## Bacillus subtilis xkdK – Phage-like element PBSX protein XkdK [P54331]

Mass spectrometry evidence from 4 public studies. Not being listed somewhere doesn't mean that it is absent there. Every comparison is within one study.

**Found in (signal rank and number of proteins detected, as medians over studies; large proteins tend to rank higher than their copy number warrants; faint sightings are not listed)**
- cultured cells; rank 770 of 1700 (2 studies, 550 to 980)

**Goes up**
- Bacillus subtilis cultures grown in LB medium at 37 °C | 30 min at 54 °C vs before heat shock, wild type | quantified only in WT 30 min (n=3)
- Bacillus subtilis cultures grown in LB medium at 37 °C | 60 min at 54 °C vs before heat shock, wild type | quantified only in WT 60 min (n=3)
- Bacillus subtilis cultures grown in LB medium at 37 °C | 60 min at 54 °C vs before heat shock, ymcA deletion | 3.2× (n=3)
- Bacillus subtilis cultures grown in LB medium at 37 °C | ymcA deletion vs wild type, before heat shock | quantified only in ymcA 0 min (n=3)
- pellicle biofilm of Bacillus subtilis NCIB 3610 | 32 h vs 8 h of biofilm growth | 10× (n=3)